**YBX3 Y-box binding protein 3, Sus scrofa**

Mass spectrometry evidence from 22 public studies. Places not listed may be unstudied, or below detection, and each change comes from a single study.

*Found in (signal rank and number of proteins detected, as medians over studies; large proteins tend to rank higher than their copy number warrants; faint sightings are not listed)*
pancreatic ductal organoids [no. 610 of 8300 (1 study)]
skeletal muscle [no. 380 of 1900 (2 studies, 340 to 410)]
right ventricle [no. 650 of 5000 (1 study)]
left ventricle [no. 650 of 5000 (1 study)]
left atrium [no. 720 of 5200 (1 study)]
right atrium [no. 750 of 5200 (1 study)]
IPEC-J2 cells (Sus scrofa with Salmonella enterica) [no. 540 of 2100 (1 study)]
pancreas [no. 1000 of 6500 (2 studies, 380 to 1700)]
articular cartilage [no. 290 of 520 (1 study)]
IPEC-J2 cells [no. 620 of 2000 (1 study)]
heart left ventricle [no. 920 of 3500 (1 study)]
longissimus dorsi muscle [no. 1100 of 5100 (1 study)]
lung [no. 1400 of 4200 (2 studies, 1300 to 1400)]
vocal fold [no. 1000 of 1600 (1 study)]
fermented sausage (Sus scrofa with Lactococcus lactis) [no. 1200 of 1900 (1 study)]
airway leukocytes [no. 1300 of 2400 (1 study)]
peripheral blood mononuclear cells [no. 1600 of 2800 (1 study)]
endometrium [no. 2300 of 5100 (1 study)]
lung [no. 2200 of 4600 (1 study)]
granulosa cells [no. 2200 of 4300 (1 study)]
anterior pituitary cells [no. 2700 of 6400 (1 study)]
liver [no. 2900 of 5600 (1 study)]
caudate nucleus [no. 3500 of 5100 (1 study)]

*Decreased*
backfat of Ningxiang barrow pigs | 240 days vs 60 days of age | 1.3-fold (n=3)